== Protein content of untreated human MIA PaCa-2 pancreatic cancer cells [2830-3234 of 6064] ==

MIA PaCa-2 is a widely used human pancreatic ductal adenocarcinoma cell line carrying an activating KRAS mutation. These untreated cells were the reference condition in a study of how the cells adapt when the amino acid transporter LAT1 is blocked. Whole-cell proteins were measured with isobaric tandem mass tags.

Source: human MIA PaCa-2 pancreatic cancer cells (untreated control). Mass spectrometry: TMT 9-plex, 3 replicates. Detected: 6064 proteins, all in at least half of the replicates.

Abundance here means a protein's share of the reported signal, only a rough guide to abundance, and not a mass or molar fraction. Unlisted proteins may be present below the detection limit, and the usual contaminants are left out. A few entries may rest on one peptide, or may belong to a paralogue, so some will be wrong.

CEP43 (Centrosomal protein 43): 69 ppm; DNAJA3 (DnaJ homolog subfamily A member 3, mitochondrial): 69 ppm; RPRD1A (Regulation of nuclear pre-mRNA domain-containing protein 1A): 69 ppm; TMA16 (Translation machinery-associated protein 16): 69 ppm; GPHN (Gephyrin): 69 ppm; MAP2K3 (Dual specificity mitogen-activated protein kinase kinase 3): 69 ppm; MPRIP (Myosin phosphatase Rho-interacting protein): 69 ppm; NFS1 (Cysteine desulfurase): 69 ppm; LRBA (Lipopolysaccharide-responsive and beige-like anchor protein): 69 ppm; MICAL3 ([F-actin]-monooxygenase MICAL3): 69 ppm; ERGIC1 (Endoplasmic reticulum-Golgi intermediate compartment protein 1): 68 ppm; ZNF598 (E3 ubiquitin-protein ligase ZNF598): 68 ppm; HIP1R (Huntingtin-interacting protein 1-related protein): 68 ppm; MCAT (Malonyl-CoA-acyl carrier protein transacylase, mitochondrial): 68 ppm; PDCD2 (Programmed cell death protein 2): 68 ppm; AFG2A (ATPase family gene 2 protein homolog A): 68 ppm; RIPOR1 (Rho family-interacting cell polarization regulator 1): 68 ppm; ASH2L (Set1/Ash2 histone methyltransferase complex subunit ASH2): 68 ppm; MED10 (Mediator of RNA polymerase II transcription subunit 10): 68 ppm; CTH (Cystathionine gamma-lyase): 68 ppm; PSEN1 (Presenilin-1): 68 ppm; SFSWAP (Splicing factor, suppressor of white-apricot homolog): 68 ppm; HDAC6 (Protein deacetylase HDAC6): 68 ppm; DECR2 (Peroxisomal 2,4-dienoyl-CoA reductase [(3E)-enoyl-CoA-producing]): 68 ppm; MAEA (E3 ubiquitin-protein transferase MAEA): 68 ppm; TUBGCP2 (Gamma-tubulin complex component 2): 68 ppm; SLC25A15 (Mitochondrial ornithine transporter 1): 68 ppm.
SRFBP1 (Serum response factor-binding protein 1): 68 ppm; PEX1 (Peroxisomal ATPase PEX1): 68 ppm; BNIP1 (Vesicle transport protein SEC20): 67 ppm; MAN1B1 (Endoplasmic reticulum mannosyl-oligosaccharide 1,2-alpha-mannosidase): 67 ppm; ITGAV (Integrin alpha-V): 67 ppm; TIMM8B (Mitochondrial import inner membrane translocase subunit Tim8 B): 67 ppm; CHMP3 (Charged multivesicular body protein 3): 67 ppm; STK24 (Serine/threonine-protein kinase 24): 67 ppm; TMEM209 (Transmembrane protein 209): 67 ppm; SRP19 (Signal recognition particle 19 kDa protein): 67 ppm; RIOX2 (Ribosomal oxygenase 2): 67 ppm; GNL1 (Guanine nucleotide-binding protein-like 1): 67 ppm; NDUFA13 (NADH dehydrogenase [ubiquinone] 1 alpha subcomplex subunit 13): 67 ppm; NT5C (5'(3')-deoxyribonucleotidase, cytosolic type): 67 ppm; NMRAL1 (NmrA-like family domain-containing protein 1): 67 ppm; BCKDHA (2-oxoisovalerate dehydrogenase subunit alpha, mitochondrial): 67 ppm; UBL4A (Ubiquitin-like protein 4A): 67 ppm; C1D (Nuclear nucleic acid-binding protein C1D): 67 ppm; RDH11 (Retinol dehydrogenase 11): 67 ppm; CHMP5 (Charged multivesicular body protein 5): 67 ppm; PRKAG2 (5'-AMP-activated protein kinase subunit gamma-2): 67 ppm; YEATS2 (YEATS domain-containing protein 2): 66 ppm; COL5A2 (Collagen alpha-2(V) chain): 66 ppm; ABRAXAS2 (BRISC complex subunit Abraxas 2): 66 ppm; CDC23 (Cell division cycle protein 23 homolog): 66 ppm; LSM1 (U6 snRNA-associated Sm-like protein LSm1): 66 ppm; PRKAR2B (cAMP-dependent protein kinase type II-beta regulatory subunit): 66 ppm.
HSDL1 (Inactive hydroxysteroid dehydrogenase-like protein 1): 66 ppm; MED8 (Mediator of RNA polymerase II transcription subunit 8): 66 ppm; RPS29 (Small ribosomal subunit protein uS14): 66 ppm; SUN2 (SUN domain-containing protein 2): 66 ppm; PDF (Peptide deformylase, mitochondrial): 66 ppm; SCAMP4 (Secretory carrier-associated membrane protein 4): 66 ppm; ERGIC3 (Endoplasmic reticulum-Golgi intermediate compartment protein 3): 66 ppm; QRICH1 (Transcriptional regulator QRICH1): 66 ppm; DNPEP (Aspartyl aminopeptidase): 66 ppm; SNIP1 (Smad nuclear-interacting protein 1): 66 ppm; ZC3HC1 (Zinc finger C3HC-type protein 1): 66 ppm; MRPL51 (Large ribosomal subunit protein mL51): 66 ppm; P3H3 (Prolyl 3-hydroxylase 3): 66 ppm; MXRA7 (Matrix-remodeling-associated protein 7): 66 ppm; GTF2H4 (General transcription factor IIH subunit 4): 65 ppm; ENY2 (Transcription and mRNA export factor ENY2): 65 ppm; LYRM7 (Complex III assembly factor LYRM7): 65 ppm; NPC1 (NPC intracellular cholesterol transporter 1): 65 ppm; CCNK (Cyclin-K): 65 ppm; ATP6V0A1 (V-type proton ATPase 116 kDa subunit a 1): 65 ppm; RANBP6 (Ran-binding protein 6): 65 ppm; PHC2 (Polyhomeotic-like protein 2): 65 ppm; CENPH (Centromere protein H): 65 ppm; UBE2G2 (Ubiquitin-conjugating enzyme E2 G2): 65 ppm; SEC61A1 (Protein transport protein Sec61 subunit alpha isoform 1): 65 ppm; KATNA1 (Katanin p60 ATPase-containing subunit A1): 65 ppm; ARMCX3 (Armadillo repeat-containing X-linked protein 3): 65 ppm.
CLASP2 (CLIP-associating protein 2): 65 ppm; RNF181 (E3 ubiquitin-protein ligase RNF181): 65 ppm; MVK (Mevalonate kinase): 65 ppm; HMGCL (Hydroxymethylglutaryl-CoA lyase, mitochondrial): 65 ppm; RMDN3 (Regulator of microtubule dynamics protein 3): 65 ppm; PFN2 (Profilin-2): 65 ppm; GMFB (Glia maturation factor beta): 65 ppm; CHAF1B (Chromatin assembly factor 1 subunit B): 65 ppm; UQCR10 (Cytochrome b-c1 complex subunit 9): 65 ppm; IDI1 (Isopentenyl-diphosphate Delta-isomerase 1): 65 ppm; AXL (Tyrosine-protein kinase receptor UFO): 65 ppm; PUDP (Pseudouridine-5'-phosphatase): 65 ppm; HLA-A (HLA class I histocompatibility antigen, A alpha chain): 65 ppm; RPTOR (Regulatory-associated protein of mTOR): 64 ppm; TIGAR (Fructose-2,6-bisphosphatase TIGAR): 64 ppm; TTF2 (Transcription termination factor 2): 64 ppm; COA4 (Cytochrome c oxidase assembly factor 4 homolog, mitochondrial): 64 ppm; EHMT2 (Histone-lysine N-methyltransferase EHMT2): 64 ppm; TGFB1I1 (Transforming growth factor beta-1-induced transcript 1 protein): 64 ppm; ATP5MF (ATP synthase F(0) complex subunit f, mitochondrial): 64 ppm; CLPTM1 (Putative lipid scramblase CLPTM1): 64 ppm; RPL26 (Large ribosomal subunit protein uL24): 64 ppm; SMYD3 (Histone-lysine N-methyltransferase SMYD3): 64 ppm; RUNX1 (Runt-related transcription factor 1): 64 ppm; AARSD1 (Alanyl-tRNA editing protein Aarsd1): 64 ppm; PI4KA (Phosphatidylinositol 4-kinase alpha): 64 ppm; PBXIP1 (Pre-B-cell leukemia transcription factor-interacting protein 1): 64 ppm.
THEM6 (Protein THEM6): 64 ppm; CC2D1B (Coiled-coil and C2 domain-containing protein 1B): 64 ppm; GUK1 (Guanylate kinase): 64 ppm; PEX5 (Peroxisomal targeting signal 1 receptor): 64 ppm; MRPL28 (Large ribosomal subunit protein bL28m): 64 ppm; NEDD4L (E3 ubiquitin-protein ligase NEDD4-like): 64 ppm; PARD3 (Partitioning defective 3 homolog): 64 ppm; RHOT2 (Mitochondrial Rho GTPase 2): 64 ppm; GOLGA7 (Golgin subfamily A member 7): 64 ppm; DNTTIP1 (Deoxynucleotidyltransferase terminal-interacting protein 1): 64 ppm; NNT (NAD(P) transhydrogenase, mitochondrial): 64 ppm; THSD1 (Thrombospondin type-1 domain-containing protein 1): 64 ppm; UCHL3 (Ubiquitin carboxyl-terminal hydrolase isozyme L3): 64 ppm; RAP2C (Ras-related protein Rap-2c): 63 ppm; FARP2 (FERM, ARHGEF and pleckstrin domain-containing protein 2): 63 ppm; LPCAT1 (Lysophosphatidylcholine acyltransferase 1): 63 ppm; MRPS2 (Small ribosomal subunit protein uS2m): 63 ppm; PTRHD1 (Putative peptidyl-tRNA hydrolase PTRHD1): 63 ppm; RPS6KA3 (Ribosomal protein S6 kinase alpha-3): 63 ppm; CPD (Carboxypeptidase D): 63 ppm; ZMAT2 (Zinc finger matrin-type protein 2): 63 ppm; UQCC1 (Ubiquinol-cytochrome c reductase complex assembly factor 1): 63 ppm; ABRAXAS1 (BRCA1-A complex subunit Abraxas 1): 63 ppm; SH3PXD2B (SH3 and PX domain-containing protein 2B): 63 ppm; PAWR (PRKC apoptosis WT1 regulator protein): 63 ppm; NSRP1 (Nuclear speckle splicing regulatory protein 1): 63 ppm; UBLCP1 (Ubiquitin-like domain-containing CTD phosphatase 1): 63 ppm.
UBE2E3 (Ubiquitin-conjugating enzyme E2 E3): 63 ppm; CCDC25 (Coiled-coil domain-containing protein 25): 63 ppm; LLPH (Protein LLP homolog): 63 ppm; HELZ2 (3'-5' exoribonuclease HELZ2): 63 ppm; DNPH1 (5-hydroxymethyl-dUMP N-hydrolase): 63 ppm; MED1 (Mediator of RNA polymerase II transcription subunit 1): 63 ppm; GATD1 (Glutamine amidotransferase-like class 1 domain-containing protein 1): 63 ppm; MNAT1 (CDK-activating kinase assembly factor MAT1): 63 ppm; USP36 (Ubiquitin carboxyl-terminal hydrolase 36): 63 ppm; NXT1 (NTF2-related export protein 1): 63 ppm; SPECC1L (Cytospin-A): 63 ppm; STX18 (Syntaxin-18): 63 ppm; PNMA2 (Paraneoplastic antigen Ma2): 63 ppm; KDELR1 (ER lumen protein-retaining receptor 1): 62 ppm; MGST3 (Glutathione S-transferase 3, mitochondrial): 62 ppm; STMN3 (Stathmin-3): 62 ppm; GET4 (Golgi to ER traffic protein 4 homolog): 62 ppm; MTR (Methionine synthase): 62 ppm; STAT5B (Signal transducer and activator of transcription 5B): 62 ppm; ARFIP1 (Arfaptin-1): 62 ppm; CHMP6 (Charged multivesicular body protein 6): 62 ppm; PEX14 (Peroxisomal membrane protein PEX14): 62 ppm; TOX4 (TOX high mobility group box family member 4): 62 ppm; MOB4 (MOB-like protein phocein): 62 ppm; OPTN (Optineurin): 62 ppm; MRPL18 (Large ribosomal subunit protein uL18m): 62 ppm; MAGED2 (Melanoma-associated antigen D2): 62 ppm.
MORF4L1 (Mortality factor 4-like protein 1): 62 ppm; ELOVL5 (Very long chain fatty acid elongase 5): 62 ppm; ZNHIT6 (Box C/D snoRNA protein 1): 62 ppm; DCAF7 (DDB1- and CUL4-associated factor 7): 62 ppm; EXOSC1 (Exosome complex component CSL4): 62 ppm; SNX27 (Sorting nexin-27): 62 ppm; TPMT (Thiopurine S-methyltransferase): 62 ppm; CHMP2A (Charged multivesicular body protein 2a): 62 ppm; CDKN2AIPNL (CDKN2AIP N-terminal-like protein): 62 ppm; NIPSNAP3A (Protein NipSnap homolog 3A): 62 ppm; MED20 (Mediator of RNA polymerase II transcription subunit 20): 61 ppm; ANTXR2 (Anthrax toxin receptor 2): 61 ppm; BCL10 (B-cell lymphoma/leukemia 10): 61 ppm; TRIAP1 (TP53-regulated inhibitor of apoptosis 1): 61 ppm; CBL (E3 ubiquitin-protein ligase CBL): 61 ppm; UBE2G1 (Ubiquitin-conjugating enzyme E2 G1): 61 ppm; MIX23 (Protein MIX23): 61 ppm; PPM1F (Protein phosphatase 1F): 61 ppm; SLC38A10 (Solute carrier family 38 member 10): 61 ppm; DRAP1 (Dr1-associated corepressor): 61 ppm; MYO19 (Unconventional myosin-XIX): 61 ppm; DHX33 (ATP-dependent RNA helicase DHX33): 61 ppm; GALNT1 (Polypeptide N-acetylgalactosaminyltransferase 1): 61 ppm; CCZ1B (Vacuolar fusion protein CCZ1 homolog B): 61 ppm; NDUFB3 (NADH dehydrogenase [ubiquinone] 1 beta subcomplex subunit 3): 61 ppm; MRPL46 (Large ribosomal subunit protein mL46): 61 ppm; CD151 (CD151 antigen): 61 ppm.
CTBP1 (C-terminal-binding protein 1): 61 ppm; TMED5 (Transmembrane emp24 domain-containing protein 5): 61 ppm; COPS7B (COP9 signalosome complex subunit 7b): 61 ppm; RAB5A (Ras-related protein Rab-5A): 61 ppm; ZNF512B (Zinc finger protein 512B): 61 ppm; TBC1D13 (TBC1 domain family member 13): 61 ppm; ENTPD6 (Ectonucleoside triphosphate diphosphohydrolase 6): 60 ppm; THADA (tRNA (32-2'-O)-methyltransferase regulator THADA): 60 ppm; TMEM41A (Transmembrane protein 41A): 60 ppm; HTRA2 (Serine protease HTRA2, mitochondrial): 60 ppm; PLD3 (5'-3' exonuclease PLD3): 60 ppm; SNRPE (Small nuclear ribonucleoprotein E): 60 ppm; UBR2 (E3 ubiquitin-protein ligase UBR2): 60 ppm; COASY (Bifunctional coenzyme A synthase): 60 ppm; SLC4A7 (Sodium bicarbonate cotransporter 3): 60 ppm; BTF3L4 (Transcription factor BTF3 homolog 4): 60 ppm; MPDU1 (Mannose-P-dolichol utilization defect 1 protein): 60 ppm; CLNS1A (Methylosome subunit pICln): 60 ppm; LEMD3 (Inner nuclear membrane protein Man1): 60 ppm; CCDC127 (Coiled-coil domain-containing protein 127): 60 ppm; UROD (Uroporphyrinogen decarboxylase): 60 ppm; NUDT16 (U8 snoRNA-decapping enzyme): 60 ppm; TMEM87A (Transmembrane protein 87A): 60 ppm; FAM83D (Protein FAM83D): 60 ppm; GNG12 (Guanine nucleotide-binding protein G(I)/G(S)/G(O) subunit gamma-12): 60 ppm; DYNLRB1 (Dynein light chain roadblock-type 1): 60 ppm; POLE (DNA polymerase epsilon catalytic subunit A): 60 ppm.
UQCC2 (Ubiquinol-cytochrome c reductase complex assembly factor 2): 60 ppm; CAMK2G (Calcium/calmodulin-dependent protein kinase type II subunit gamma): 59 ppm; GCSH (Glycine cleavage system H protein, mitochondrial): 59 ppm; SRBD1 (S1 RNA-binding domain-containing protein 1): 59 ppm; NDUFA2 (NADH dehydrogenase [ubiquinone] 1 alpha subcomplex subunit 2): 59 ppm; EIF2AK4 (eIF-2-alpha kinase GCN2): 59 ppm; AGFG1 (Arf-GAP domain and FG repeat-containing protein 1): 59 ppm; UBE4B (Ubiquitin conjugation factor E4 B): 59 ppm; RILPL1 (RILP-like protein 1): 59 ppm; AP3S1 (AP-3 complex subunit sigma-1): 59 ppm; TRMT112 (Multifunctional methyltransferase subunit TRM112-like protein): 59 ppm; DAXX (Death domain-associated protein 6): 59 ppm; CNBP (CCHC-type zinc finger nucleic acid binding protein): 59 ppm; PMM2 (Phosphomannomutase 2): 59 ppm; TTC4 (Tetratricopeptide repeat protein 4): 59 ppm; DYNLL2 (Dynein light chain 2, cytoplasmic): 59 ppm; ALAS1 (5-aminolevulinate synthase, non-specific, mitochondrial): 59 ppm; ACP2 (Lysosomal acid phosphatase): 59 ppm; RINT1 (RAD50-interacting protein 1): 59 ppm; ARFGAP1 (ADP-ribosylation factor GTPase-activating protein 1): 59 ppm; TSPO (Translocator protein): 59 ppm; MAPKAPK2 (MAP kinase-activated protein kinase 2): 59 ppm; SNX8 (Sorting nexin-8): 58 ppm; TP63 (Tumor protein 63): 58 ppm; PKN1 (Serine/threonine-protein kinase N1): 58 ppm; GLE1 (mRNA export factor GLE1): 58 ppm; CLPTM1L (Lipid scramblase CLPTM1L): 58 ppm.
CDK9 (Cyclin-dependent kinase 9): 58 ppm; TP53RK (EKC/KEOPS complex subunit TP53RK): 58 ppm; PON2 (Serum paraoxonase/arylesterase 2): 58 ppm; IMPA1 (Inositol monophosphatase 1): 58 ppm; CDCA8 (Borealin): 58 ppm; CCNH (Cyclin-H): 58 ppm; AP1S1 (AP-1 complex subunit sigma-1A): 58 ppm; CDC123 (Translation initiation factor eIF2 assembly protein): 58 ppm; MORF4L2 (Mortality factor 4-like protein 2): 58 ppm; SLC39A7 (Zinc transporter SLC39A7): 58 ppm; STX7 (Syntaxin-7): 58 ppm; SNRNP27 (U4/U6.U5 small nuclear ribonucleoprotein 27 kDa protein): 58 ppm; NOVA2 (RNA-binding protein Nova-2): 58 ppm; BACC1 (BPTF-associated chromatin complex component 1): 58 ppm; LNPK (Endoplasmic reticulum junction formation protein lunapark): 58 ppm; FBXW11 (F-box/WD repeat-containing protein 11): 58 ppm; ADISSP (Adipose-secreted signaling protein): 58 ppm; ITSN2 (Intersectin-2): 58 ppm; QRSL1 (Glutamyl-tRNA(Gln) amidotransferase subunit A, mitochondrial): 58 ppm; CTNNAL1 (Alpha-catulin): 58 ppm; LAMP2 (Lysosome-associated membrane glycoprotein 2): 57 ppm; WDR45 (WD repeat domain phosphoinositide-interacting protein 4): 57 ppm; MMAB (Corrinoid adenosyltransferase MMAB): 57 ppm; RETREG3 (Reticulophagy regulator 3): 57 ppm; RBX1 (E3 ubiquitin-protein ligase RBX1): 57 ppm; TMEM205 (Transmembrane protein 205): 57 ppm; AGPAT1 (1-acyl-sn-glycerol-3-phosphate acyltransferase alpha): 57 ppm.
NIP7 (60S ribosome subunit biogenesis protein NIP7 homolog): 57 ppm; HNRNPR (Heterogeneous nuclear ribonucleoprotein R): 57 ppm; CARHSP1 (Calcium-regulated heat-stable protein 1): 57 ppm; PLPP2 (Phospholipid phosphatase 2): 57 ppm; TASOR2 (Protein TASOR 2): 57 ppm; FAM91A1 (Protein FAM91A1): 57 ppm; SLC39A10 (Zinc transporter ZIP10): 57 ppm; GNAI3 (Guanine nucleotide-binding protein G(i) subunit alpha-3): 57 ppm; SEC24B (Protein transport protein Sec24B): 57 ppm; DOCK6 (Dedicator of cytokinesis protein 6): 57 ppm; DPY30 (Protein dpy-30 homolog): 57 ppm; EXOSC4 (Exosome complex component RRP41): 57 ppm; FKBP1A (Peptidyl-prolyl cis-trans isomerase FKBP1A): 57 ppm; SRCAP (Helicase SRCAP): 57 ppm; RHOC (Rho-related GTP-binding protein RhoC): 57 ppm; ZFC3H1 (Zinc finger C3H1 domain-containing protein): 57 ppm; SLC25A22 (Mitochondrial glutamate carrier 1): 57 ppm; TRMT61A (tRNA (adenine(58)-N(1))-methyltransferase catalytic subunit TRMT61A): 57 ppm; ATPAF2 (ATP synthase mitochondrial F1 complex assembly factor 2): 57 ppm; CYBA (Cytochrome b-245 light chain): 56 ppm; EMC4 (ER membrane protein complex subunit 4): 56 ppm; HACD2 (Very-long-chain (3R)-3-hydroxyacyl-CoA dehydratase 2): 56 ppm; FN3KRP (Ketosamine-3-kinase): 56 ppm; DNAJA4 (DnaJ homolog subfamily A member 4): 56 ppm; STK3 (Serine/threonine-protein kinase 3): 56 ppm; GRPEL2 (GrpE protein homolog 2, mitochondrial): 56 ppm; PTP4A1 (Protein tyrosine phosphatase type IVA 1): 56 ppm.
EMC3 (ER membrane protein complex subunit 3): 56 ppm; MRPL30 (Large ribosomal subunit protein uL30m): 56 ppm; SDC4 (Syndecan-4): 56 ppm; NDUFB1 (NADH dehydrogenase [ubiquinone] 1 beta subcomplex subunit 1): 56 ppm; MAP2 (Microtubule-associated protein 2): 56 ppm; SLC4A1AP (Kanadaptin): 56 ppm; CLPB (Mitochondrial disaggregase): 56 ppm; KIAA2013 (Uncharacterized protein KIAA2013): 56 ppm; LTV1 (Protein LTV1 homolog): 55 ppm; ATE1 (Arginyl-tRNA--protein transferase 1): 55 ppm; FAM3C (Protein FAM3C): 55 ppm; ARMC1 (Armadillo repeat-containing protein 1): 55 ppm; SPIN1 (Spindlin-1): 55 ppm; ACSS1 (Acetyl-coenzyme A synthetase 2-like, mitochondrial): 55 ppm; GOLM1 (Golgi membrane protein 1): 55 ppm; GATAD2B (Transcriptional repressor p66-beta): 55 ppm; ABHD14B (Putative protein-lysine deacylase ABHD14B): 55 ppm; DHRS1 (Dehydrogenase/reductase SDR family member 1): 55 ppm; PITHD1 (PITH domain-containing protein 1): 55 ppm; AARS2 (Alanine--tRNA ligase, mitochondrial): 55 ppm; AKT1 (RAC-alpha serine/threonine-protein kinase): 55 ppm; RAB3D (Ras-related protein Rab-3D): 55 ppm; SEC24A (Protein transport protein Sec24A): 55 ppm; ERBB2 (Receptor tyrosine-protein kinase erbB-2): 55 ppm; FNDC3A (Fibronectin type-III domain-containing protein 3A): 55 ppm; MPHOSPH8 (M-phase phosphoprotein 8): 55 ppm; IRF2BPL (Probable E3 ubiquitin-protein ligase IRF2BPL): 55 ppm.
ASPH (Aspartyl/asparaginyl beta-hydroxylase): 55 ppm; GNL3L (Guanine nucleotide-binding protein-like 3-like protein): 55 ppm; SMG8 (Nonsense-mediated mRNA decay factor SMG8): 55 ppm; PLCH1 (1-phosphatidylinositol 4,5-bisphosphate phosphodiesterase eta-1): 54 ppm; AK6 (Adenylate kinase isoenzyme 6): 54 ppm; SPCS1 (Signal peptidase complex subunit 1): 54 ppm; ARMT1 (Damage-control phosphatase ARMT1): 54 ppm; POLR2D (DNA-directed RNA polymerase II subunit RPB4): 54 ppm; UFM1 (Ubiquitin-fold modifier 1): 54 ppm; SLC35A4 (SLC35A4 upstream open reading frame protein): 54 ppm; NUP43 (Nucleoporin Nup43): 54 ppm; SYNGR2 (Synaptogyrin-2): 54 ppm; BID (BH3-interacting domain death agonist): 54 ppm; TBK1 (Serine/threonine-protein kinase TBK1): 54 ppm; sp_RS27A_HUMAN_: 54 ppm; APBA1 (Amyloid-beta A4 precursor protein-binding family A member 1): 54 ppm; NSMCE3 (Non-structural maintenance of chromosomes element 3 homolog): 54 ppm; PIN4 (Peptidyl-prolyl cis-trans isomerase NIMA-interacting 4): 54 ppm; MRPL10 (Large ribosomal subunit protein uL10m): 54 ppm; C12orf57 (Protein C10): 54 ppm; FAM83H (Protein FAM83H): 54 ppm; GMPR2 (GMP reductase 2): 54 ppm; HGH1 (Protein HGH1 homolog): 54 ppm; HERC4 (Probable E3 ubiquitin-protein ligase HERC4): 54 ppm; FBXO7 (F-box only protein 7): 53 ppm; MRPL21 (Large ribosomal subunit protein bL21m): 53 ppm; PLXNA1 (Plexin-A1): 53 ppm.
LYPLAL1 (Lysophospholipase-like protein 1): 53 ppm; GTPBP1 (GTP-binding protein 1): 53 ppm; CDCA3 (Cell division cycle-associated protein 3): 53 ppm; RPP40 (Ribonuclease P protein subunit p40): 53 ppm; NDUFS7 (NADH dehydrogenase [ubiquinone] iron-sulfur protein 7, mitochondrial): 53 ppm; DHRS11 (Dehydrogenase/reductase SDR family member 11): 53 ppm; CYP20A1 (Cytochrome P450 20A1): 53 ppm; GIT1 (ARF GTPase-activating protein GIT1): 53 ppm; DUSP3 (Dual specificity protein phosphatase 3): 53 ppm; IDH3G (Isocitrate dehydrogenase [NAD] subunit gamma, mitochondrial): 53 ppm; SPRYD4 (SPRY domain-containing protein 4): 53 ppm; RSPRY1 (RING finger and SPRY domain-containing protein 1): 53 ppm; RPA2 (Replication protein A 32 kDa subunit): 53 ppm; STK10 (Serine/threonine-protein kinase 10): 53 ppm; DCAF1 (DDB1- and CUL4-associated factor 1): 53 ppm; RUSF1 (RUS family member 1): 53 ppm; KTI12 (Protein KTI12 homolog): 53 ppm; INTS10 (Integrator complex subunit 10): 53 ppm; DNAJB4 (DnaJ homolog subfamily B member 4): 53 ppm; TNFRSF10B (Tumor necrosis factor receptor superfamily member 10B): 53 ppm; COX7A2 (Cytochrome c oxidase subunit 7A2, mitochondrial): 53 ppm; MBP (Myelin basic protein): 53 ppm; WASHC5 (WASH complex subunit 5): 53 ppm; TPM1 (Tropomyosin alpha-1 chain): 53 ppm; RASA1 (Ras GTPase-activating protein 1): 53 ppm; DICER1 (Endoribonuclease Dicer): 53 ppm; PPP1R14B (Protein phosphatase 1 regulatory subunit 14B): 53 ppm.
SETX (Probable helicase senataxin): 53 ppm; NGLY1 (Peptide-N(4)-(N-acetyl-beta-glucosaminyl)asparagine amidase): 53 ppm; NAXD (ATP-dependent (S)-NAD(P)H-hydrate dehydratase): 52 ppm; NDUFB8 (NADH dehydrogenase [ubiquinone] 1 beta subcomplex subunit 8, mitochondrial): 52 ppm; IRGQ (Immunity-related GTPase family Q protein): 52 ppm; GANAB (Neutral alpha-glucosidase AB): 52 ppm; IGF1R (Insulin-like growth factor 1 receptor): 52 ppm; GMDS (GDP-mannose 4,6 dehydratase): 52 ppm; POLR3A (DNA-directed RNA polymerase III subunit RPC1): 52 ppm; CTSL (Procathepsin L): 52 ppm; DIAPH3 (Protein diaphanous homolog 3): 52 ppm; CCDC102A (Coiled-coil domain-containing protein 102A): 52 ppm; RAMAC (RNA guanine-N7 methyltransferase activating subunit): 52 ppm; STK38 (Serine/threonine-protein kinase 38): 52 ppm; DESI2 (Deubiquitinase DESI2): 52 ppm; MRS2 (Magnesium transporter MRS2 homolog, mitochondrial): 52 ppm; PHF14 (PHD finger protein 14): 52 ppm; FYTTD1 (UAP56-interacting factor): 52 ppm; LRSAM1 (E3 ubiquitin-protein ligase LRSAM1): 52 ppm; SLC2A3 (Solute carrier family 2, facilitated glucose transporter member 3): 52 ppm; MT-ATP8 (ATP synthase F(0) complex subunit 8): 52 ppm; GLMN (Glomulin): 52 ppm; SRC (Proto-oncogene tyrosine-protein kinase Src): 52 ppm; PGK2 (Phosphoglycerate kinase 2): 52 ppm; FDX1 (Adrenodoxin, mitochondrial): 52 ppm; ZDHHC5 (Palmitoyltransferase ZDHHC5): 52 ppm; KHNYN (Protein KHNYN): 52 ppm.